== Proteome of human HCT colorectal cancer cells grown alone or in co-culture [1-311 of 2177] ==

Human HCT colorectal cancer cells, a drug-sensitive and a drug-resistant population, were grown either on their own or together to study how the two communicate. The protein inventory here pools all of these culture conditions, so it describes the cells in general rather than any single arrangement.

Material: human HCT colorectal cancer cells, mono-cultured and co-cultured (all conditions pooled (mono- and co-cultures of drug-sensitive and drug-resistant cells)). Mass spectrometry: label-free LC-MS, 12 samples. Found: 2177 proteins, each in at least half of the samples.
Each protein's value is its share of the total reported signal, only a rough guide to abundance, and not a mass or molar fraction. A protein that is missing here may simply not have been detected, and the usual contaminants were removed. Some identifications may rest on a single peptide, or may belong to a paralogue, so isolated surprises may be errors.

gene,accession,protein_name,share (ppm)
KRT8,P05787,"Keratin, type II cytoskeletal 8",45000
ACTG1,I3L4N8,"Actin, cytoplasmic 2",39000
HSP90AB1,P08238,Heat shock protein HSP 90-beta,22000
GAPDH,P04406,Glyceraldehyde-3-phosphate dehydrogenase,18000
EEF1A1,P68104,Elongation factor 1-alpha 1,15000
KRT19,P08727,"Keratin, type I cytoskeletal 19",15000
ENO1,P06733,Alpha-enolase,15000
ALDOA,P04075,Fructose-bisphosphate aldolase A,12000
H2BC21,Q16778,Histone H2B type 2-E,12000
PKM,P14618,Pyruvate kinase PKM,11000
KRT18,P05783,"Keratin, type I cytoskeletal 18",10000
HSPA8,P11142,Heat shock cognate 71 kDa protein,9600
EEF2,P13639,Elongation factor 2,9000
SFN,P31947,14-3-3 protein sigma,8500
PRDX1,Q06830,Peroxiredoxin-1,8500
S100A6,P06703,Protein S100-A6,7600
VARS1,P26640,Valine--tRNA ligase,7300
EZR,P15311,Ezrin,7200
LMNA,A0A6Q8PFJ0,Prelamin-A/C,7200
TUBB4B,P68371,Tubulin beta-4B chain,6800
HSPD1,P10809,"60 kDa heat shock protein, mitochondrial",6700
LDHA,P00338,L-lactate dehydrogenase A chain,6600
PLEC,Q15149,Plectin,6500
HSP90AA1,P07900,Heat shock protein HSP 90-alpha,6100
NPM1,A0A7I2V5S2,Nucleophosmin,6100
HNRNPA2B1,P22626,Heterogeneous nuclear ribonucleoproteins A2/B1,6000
ANXA2,P07355,Annexin A2,6000
NCL,P19338,Nucleolin,5900
TUBA1C,F5H5D3,Tubulin alpha chain,5500
TKT,P29401,Transketolase,5300
PGK1,P00558,Phosphoglycerate kinase 1,5100
NME1-NME2,Q32Q12,Nucleoside diphosphate kinase,5000
PPIA,P62937,Peptidyl-prolyl cis-trans isomerase A,4900
CSE1L,P55060,Exportin-2,4700
FASN,P49327,Fatty acid synthase,4500
MDH2,P40926,"Malate dehydrogenase, mitochondrial",4400
TPI1,P60174,Triosephosphate isomerase,4400
H2AX,P16104,Histone H2AX,4300
EHD1,A0A024R571,EH domain-containing protein 1,4200
RPS3A,P61247,Small ribosomal subunit protein eS1,4200
EEF1G,P26641,Elongation factor 1-gamma,4100
H4C1,P62805,Histone H4,4100
LDHB,A0A5F9ZHM4,L-lactate dehydrogenase,3900
ACTN4,O43707,Alpha-actinin-4,3800
HNRNPA1,F8W6I7,Helix-destabilizing protein,3600
PTMA,B8ZZQ6,Prothymosin alpha,3300
YWHAZ,P63104,14-3-3 protein zeta/delta,3300
ANXA1,P04083,Annexin A1,3200
ALDH1A3,P47895,Retinaldehyde dehydrogenase 3,3100
GPI,P06744,Glucose-6-phosphate isomerase,3100
MYH9,P35579,Myosin-9,3000
ARF3,P61204,ADP-ribosylation factor 3,2900
RPL4,P36578,Large ribosomal subunit protein uL4,2700
PFN1,P07737,Profilin-1,2700
CLTC,A0A087WVQ6,Clathrin heavy chain,2700
CCT8,P50990,T-complex protein 1 subunit theta,2600
STIP1,P31948,Stress-induced-phosphoprotein 1,2600
HSPE1,P61604,"10 kDa heat shock protein, mitochondrial",2500
GSTP1,P09211,Glutathione S-transferase P,2400
HNRNPM,P52272,Heterogeneous nuclear ribonucleoprotein M,2300
P4HB,A0A7P0TA35,Protein disulfide-isomerase,2300
FLNA,P21333,Filamin-A,2300
HNRNPK,P61978,Heterogeneous nuclear ribonucleoprotein K,2300
ATP5F1B,P06576,"ATP synthase F(1) complex subunit beta, mitochondrial",2200
AHCY,P23526,Adenosylhomocysteinase,2200
HSPA5,P11021,Endoplasmic reticulum chaperone BiP,2100
CFL1,P23528,Cofilin-1,2100
RPL6,Q02878,Large ribosomal subunit protein eL6,2100
HNRNPC,B4DY08,Heterogeneous nuclear ribonucleoproteins C1/C2,2100
EEF1D,P29692,Elongation factor 1-delta,2100
HSPA1B,A0A0G2JIW1,Heat shock 70 kDa protein 1B,2100
CCT5,P48643,T-complex protein 1 subunit epsilon,2100
XRCC5,P13010,X-ray repair cross-complementing protein 5,2000
HSPA9,P38646,"Stress-70 protein, mitochondrial",2000
EIF5A,I3L397,Eukaryotic translation initiation factor 5A,2000
YWHAE,P62258,14-3-3 protein epsilon,2000
AKAP12,Q02952,A-kinase anchor protein 12,2000
PSAP,P07602,Prosaposin,1900
HSP90B1,A0A7P0TAE1,Endoplasmin,1900
TXN,P10599,Thioredoxin,1900
YWHAG,P61981,14-3-3 protein gamma,1900
PSMA6,P60900,Proteasome subunit alpha type-6,1900
RPS9,P46781,Small ribosomal subunit protein uS4,1800
RPL32,D3YTB1,60S ribosomal protein L32,1800
EIF4A1,P60842,Eukaryotic initiation factor 4A-I,1800
PGAM1,P18669,Phosphoglycerate mutase 1,1800
CCT2,P78371,T-complex protein 1 subunit beta,1700
YBX1,P67809,Y-box-binding protein 1,1700
RPL7,P18124,Large ribosomal subunit protein uL30,1700
TPM3,A0A087WWU8,Tropomyosin alpha-3 chain,1700
RPS3,P23396,Small ribosomal subunit protein uS3,1700
CTSD,F8W787,Cathepsin D,1600
CCT3,P49368,T-complex protein 1 subunit gamma,1600
RPS2,P15880,Small ribosomal subunit protein uS5,1600
RPS19,P39019,Small ribosomal subunit protein eS19,1600
CALM3,P0DP25,Calmodulin-3,1600
PRDX6,P30041,Peroxiredoxin-6,1600
HNRNPU,Q00839,Heterogeneous nuclear ribonucleoprotein U,1600
ILF3,Q12906,Interleukin enhancer-binding factor 3,1600
TCP1,P17987,T-complex protein 1 subunit alpha,1500
PA2G4,Q9UQ80,Proliferation-associated protein 2G4,1500
ATP5F1A,P25705,"ATP synthase F(1) complex subunit alpha, mitochondrial",1500
TALDO1,P37837,Transaldolase,1500
GGCT,O75223,Gamma-glutamylcyclotransferase,1500
RPS4X,P62701,"Small ribosomal subunit protein eS4, X isoform",1500
RPLP0,P05388,Large ribosomal subunit protein uL10,1500
FSCN1,Q16658,Fascin,1400
RPL3,P39023,Large ribosomal subunit protein uL3,1400
RPLP2,P05387,Large ribosomal subunit protein P2,1400
LGALS1,P09382,Galectin-1,1400
CKB,P12277,Creatine kinase B-type,1400
RPL7A,P62424,Large ribosomal subunit protein eL8,1400
HNRNPA3,P51991,Heterogeneous nuclear ribonucleoprotein A3,1400
PHB1,P35232,Prohibitin 1,1300
S100A11,P31949,Protein S100-A11,1300
DDX5,J3KTA4,DEAD box protein 5,1300
AK2,P54819,"Adenylate kinase 2, mitochondrial",1300
RPS16,P62249,Small ribosomal subunit protein uS9,1300
SYNCRIP,O60506,Heterogeneous nuclear ribonucleoprotein Q,1300
RPSA,P08865,Small ribosomal subunit protein uS2,1300
MT2A,P02795,Metallothionein-2,1300
XRCC6,P12956,X-ray repair cross-complementing protein 6,1300
APEX1,P27695,DNA repair nuclease/redox regulator APEX1,1300
RAN,B5MDF5,GTP-binding nuclear protein Ran,1300
PTBP1,P26599,Polypyrimidine tract-binding protein 1,1300
PDIA3,P30101,Protein disulfide-isomerase A3,1300
HSPB1,P04792,Heat shock protein beta-1,1300
HNRNPH1,P31943,Heterogeneous nuclear ribonucleoprotein H,1300
UBA1,P22314,Ubiquitin-like modifier-activating enzyme 1,1300
RACK1,P63244,Small ribosomal subunit protein RACK1,1200
AHNAK,Q09666,Neuroblast differentiation-associated protein AHNAK,1200
PSMB1,P20618,Proteasome subunit beta type-1,1200
CCT6A,P40227,T-complex protein 1 subunit zeta,1200
RPS8,P62241,Small ribosomal subunit protein eS8,1200
PABPC1,H0YAR2,Polyadenylate-binding protein,1200
CLIC1,O00299,Chloride intracellular channel protein 1,1200
CCT7,Q99832,T-complex protein 1 subunit eta,1200
FABP5,Q01469,Fatty acid-binding protein 5,1200
RPL18,H0YHA7,60S ribosomal protein L18,1200
KRT7,P08729,"Keratin, type II cytoskeletal 7",1200
FLNB,O75369,Filamin-B,1100
HSPA4,P34932,Heat shock 70 kDa protein 4,1100
DDX39B,Q13838,Spliceosome RNA helicase DDX39B,1100
RPL10,P27635,Large ribosomal subunit protein uL16,1100
DHX9,Q08211,ATP-dependent RNA helicase A,1100
PSMA4,H0YL69,Proteasome subunit alpha type,1100
UBE2V1,Q13404,Ubiquitin-conjugating enzyme E2 variant 1,1100
KPNB1,Q14974,Importin subunit beta-1,1100
RPL12,P30050,Large ribosomal subunit protein uL11,1100
RPL15,E7EQV9,Ribosomal protein L15,1100
ACTA1,P68133,"Actin, alpha skeletal muscle",1100
UBR7,E9PCJ7,Putative E3 ubiquitin-protein ligase UBR7,1100
PPIB,A0A7P0Z497,Peptidyl-prolyl cis-trans isomerase,1100
NPEPPS,E9PLK3,Aminopeptidase,1100
RPL5,A0A2R8Y6J3,60S ribosomal protein L5,1000
MVP,Q14764,Major vault protein,1000
TPT1,Q5W0H4,Translationally-controlled tumor protein,1000
FKBP4,Q02790,Peptidyl-prolyl cis-trans isomerase FKBP4,1000
RPS18,P62269,Small ribosomal subunit protein uS13,1000
ALDH9A1,P49189,4-trimethylaminobutyraldehyde dehydrogenase,1000
GSTO1,P78417,Glutathione S-transferase omega-1,1000
SFPQ,P23246,"Splicing factor, proline- and glutamine-rich",990
RPL10A,P62906,Large ribosomal subunit protein uL1,990
RPL26L1,E5RIT6,60S ribosomal protein L26-like 1,990
FBL,P22087,rRNA 2'-O-methyltransferase fibrillarin,990
ACLY,P53396,ATP-citrate synthase,990
VCL,P18206,Vinculin,990
RPL23A,K7EJV9,60S ribosomal protein L23a,990
RPL28,P46779,Large ribosomal subunit protein eL28,980
FUCA1,P04066,Tissue alpha-L-fucosidase,980
ANXA5,P08758,Annexin A5,980
TUFM,P49411,"Elongation factor Tu, mitochondrial",970
RBMX,P38159,"RNA-binding motif protein, X chromosome",970
RAD23B,P54727,UV excision repair protein RAD23 homolog B,970
RPS11,P62280,Small ribosomal subunit protein uS17,970
S100A4,P26447,Protein S100-A4,970
CCT4,P50991,T-complex protein 1 subunit delta,960
RPL13,P26373,Large ribosomal subunit protein eL13,950
PSAT1,Q9Y617,Phosphoserine aminotransferase,950
RPS12,P25398,Small ribosomal subunit protein eS12,950
CRABP2,P29373,Cellular retinoic acid-binding protein 2,940
H0YC42,H0YC42,Tumor protein D52,940
RPL27,P61353,Large ribosomal subunit protein eL27,940
VCP,P55072,Transitional endoplasmic reticulum ATPase,940
RPL34,P49207,Large ribosomal subunit protein eL34,930
IMPDH2,E7ETK5,Inosine-5'-monophosphate dehydrogenase,910
CDC37,Q16543,Hsp90 co-chaperone Cdc37,900
PAICS,P22234,Bifunctional phosphoribosylaminoimidazole carboxylase/phosphoribosylaminoimidazole succinocarboxamide synthetase,900
RPL8,P62917,Large ribosomal subunit protein uL2,890
ANXA3,P12429,Annexin A3,890
PSMA1,P25786,Proteasome subunit alpha type-1,890
RPS6,P62753,Small ribosomal subunit protein eS6,880
RPL13A,P40429,Large ribosomal subunit protein uL13,880
RPS7,P62081,Small ribosomal subunit protein eS7,870
CALR,P27797,Calreticulin,870
COPS4,D6RAX7,COP9 signalosome complex subunit 4,870
PRDX3,P30048,"Thioredoxin-dependent peroxide reductase, mitochondrial",870
EIF3I,A0A7I2YQF8,Eukaryotic translation initiation factor 3 subunit I,860
DHX15,O43143,ATP-dependent RNA helicase DHX15,860
H3-7,Q5TEC6,Histone H3-7,860
RPS27A,P62979,Ubiquitin-ribosomal protein eS31 fusion protein,850
PCBP1,Q15365,Poly(rC)-binding protein 1,850
HNRNPD,Q14103,Heterogeneous nuclear ribonucleoprotein D0,850
TNFAIP3,A0A087WU80,Ubiquitinyl hydrolase 1,840
PLIN3,O60664,Perilipin-3,840
PRDX2,P32119,Peroxiredoxin-2,840
MSN,P26038,Moesin,830
PFKP,Q01813,"ATP-dependent 6-phosphofructokinase, platelet type",820
RPS15A,P62244,Small ribosomal subunit protein uS8,810
NME1,P15531,Nucleoside diphosphate kinase A,810
RUVBL2,Q9Y230,RuvB-like 2,810
SRSF1,J3KTL2,Serine/arginine-rich splicing factor 1,790
NOLC1,A0A0A0MRM9,Nucleolar and coiled-body phosphoprotein 1,790
MATR3,A8MXP9,Matrin-3,780
GOT2,P00505,"Aspartate aminotransferase, mitochondrial",780
DDX21,Q9NR30,Nucleolar RNA helicase 2,770
RPL24,P83731,Large ribosomal subunit protein eL24,770
MYL6,F8W1R7,Myosin light polypeptide 6,760
TUBB,P07437,Tubulin beta chain,760
DDX3X,O00571,ATP-dependent RNA helicase DDX3X,750
RPS25,P62851,Small ribosomal subunit protein eS25,750
KHSRP,Q92945,Far upstream element-binding protein 2,750
PSME1,Q06323,Proteasome activator complex subunit 1,750
H2BC18,Q5QNW6,Histone H2B type 2-F,750
PSMD11,O00231,26S proteasome non-ATPase regulatory subunit 11,730
ABHD10,Q9NUJ1,"Palmitoyl-protein thioesterase ABHD10, mitochondrial",730
SLC25A5,P05141,ADP/ATP translocase 2,720
ANP32A,P39687,Acidic leucine-rich nuclear phosphoprotein 32 family member A,720
LRPPRC,A0A804HL40,"Leucine-rich PPR motif-containing protein, mitochondrial",720
PSMD13,Q9UNM6,26S proteasome non-ATPase regulatory subunit 13,720
RPS5,M0R0F0,40S ribosomal protein S5,710
EEF1B2,P24534,Elongation factor 1-beta,710
SOD1,P00441,Superoxide dismutase [Cu-Zn],710
PEBP1,P30086,Phosphatidylethanolamine-binding protein 1,700
SF3B3,Q15393,Splicing factor 3B subunit 3,700
ALDOC,P09972,Fructose-bisphosphate aldolase C,700
PPP2R1A,P30153,Serine/threonine-protein phosphatase 2A 65 kDa regulatory subunit A alpha isoform,690
EIF3A,Q14152,Eukaryotic translation initiation factor 3 subunit A,690
PPM1G,O15355,Protein phosphatase 1G,690
CPOX,P36551,"Oxygen-dependent coproporphyrinogen-III oxidase, mitochondrial",680
HNRNPF,P52597,Heterogeneous nuclear ribonucleoprotein F,680
HP1BP3,Q5SSJ5,Heterochromatin protein 1-binding protein 3,680
HMGB1,Q5T7C4,High mobility group protein B1,680
RNH1,P13489,Ribonuclease inhibitor,680
TARS1,P26639,"Threonine--tRNA ligase 1, cytoplasmic",680
A0A590UK80,A0A590UK80,Lethal(3)malignant brain tumor-like protein 1,670
ACTR3,P61158,Actin-related protein 3,670
SF3B2,E9PPJ0,Splicing factor 3B subunit 2,660
NDRG1,Q92597,Protein NDRG1,660
RPL30,P62888,Large ribosomal subunit protein eL30,660
PCNA,P12004,Proliferating cell nuclear antigen,650
NQO1,B4DLR8,NAD(P)H dehydrogenase [quinone] 1,650
KBTBD3,Q8NAB2,Kelch repeat and BTB domain-containing protein 3,640
DARS1,P14868,"Aspartate--tRNA ligase, cytoplasmic",640
RPS20,P60866,Small ribosomal subunit protein uS10,640
DDX46,A0A0C4DG89,RNA helicase,640
RPL23,P62829,Large ribosomal subunit protein uL14,640
PHB2,Q99623,Prohibitin-2,640
PRPS1,B1ALA9,Ribose-phosphate pyrophosphokinase 1,640
RPL29,A0A3B3ITT5,60S ribosomal protein L29,640
NONO,A0A7I2V535,Non-POU domain-containing octamer-binding protein,630
PAFAH1B3,Q15102,Platelet-activating factor acetylhydrolase IB subunit alpha1,630
RPL18A,M0R3D6,60S ribosomal protein L18a,630
RPL17,J3KRX5,60S ribosomal protein L17,630
H2AC20,Q16777,Histone H2A type 2-C,620
HMGA1,P17096,High mobility group protein HMG-I/HMG-Y,620
CAPN1,P07384,Calpain-1 catalytic subunit,620
RPL27A,E9PLL6,60S ribosomal protein L27a,610
SET,Q01105,Protein SET,610
TRIM28,Q13263,Transcription intermediary factor 1-beta,600
ST13,P50502,Hsc70-interacting protein,600
PGD,P52209,"6-phosphogluconate dehydrogenase, decarboxylating",600
CAP1,Q01518,Adenylyl cyclase-associated protein 1,600
RPL35,P42766,Large ribosomal subunit protein uL29,600
PRMT1,E9PKG1,Protein arginine N-methyltransferase 1,590
LTA4H,P09960,Leukotriene A-4 hydrolase,580
TRIM25,Q14258,E3 ubiquitin/ISG15 ligase TRIM25,580
RPS10,P46783,Small ribosomal subunit protein eS10,580
RPS23,P62266,Small ribosomal subunit protein uS12,580
SF3A2,Q15428,Splicing factor 3A subunit 2,580
HNRNPL,P14866,Heterogeneous nuclear ribonucleoprotein L,570
PPA1,Q15181,Inorganic pyrophosphatase,570
SNRPD2,P62316,Small nuclear ribonucleoprotein Sm D2,570
RPS13,P62277,Small ribosomal subunit protein uS15,570
ECHDC1,Q9NTX5,Ethylmalonyl-CoA decarboxylase,560
G3BP2,Q9UN86,Ras GTPase-activating protein-binding protein 2,560
NUDC,Q9Y266,Nuclear migration protein nudC,560
QARS1,P47897,Glutamine--tRNA ligase,560
EIF3B,P55884,Eukaryotic translation initiation factor 3 subunit B,560
GDI2,P50395,Rab GDP dissociation inhibitor beta,560
PRMT5,O14744,Protein arginine N-methyltransferase 5,560
TMSB10,P63313,Thymosin beta-10,560
MTHFD1,F5H2F4,"C-1-tetrahydrofolate synthase, cytoplasmic",550
PARK7,Q99497,Parkinson disease protein 7,550
RPL19,A0A7I2YQG2,Ribosomal protein L19,550
GLO1,Q04760,Lactoylglutathione lyase,550
MAP4,P27816,Microtubule-associated protein 4,550
SRSF3,P84103,Serine/arginine-rich splicing factor 3,550
PLOD1,Q02809,"Procollagen-lysine,2-oxoglutarate 5-dioxygenase 1",550
PSMB5,P28074,Proteasome subunit beta type-5,540
RUVBL1,Q9Y265,RuvB-like 1,540
J3QQQ9,J3QQQ9,KOW domain-containing protein,540
TBCA,O75347,Tubulin-specific chaperone A,530
EIF4A3,P38919,Eukaryotic initiation factor 4A-III,530
TARDBP,Q13148,TAR DNA-binding protein 43,520
RPL11,P62913,Large ribosomal subunit protein uL5,520
CACYBP,Q9HB71,Calcyclin-binding protein,510
WDR1,O75083,WD repeat-containing protein 1,510
HDGF,P51858,Hepatoma-derived growth factor,500
PRDX5,P30044,"Peroxiredoxin-5, mitochondrial",500
EEF1A2,Q05639,Elongation factor 1-alpha 2,500

The simple-epithelium keratins KRT8, KRT19 and KRT18 rank among the most abundant proteins, as expected for carcinoma cells of intestinal origin. Glycolytic enzymes are also prominent, including GAPDH, ENO1, ALDOA, PKM, LDHA, PGK1 and TPI1. Because sensitive and resistant cells and both culture modes are pooled, differences between them cannot be read from this list.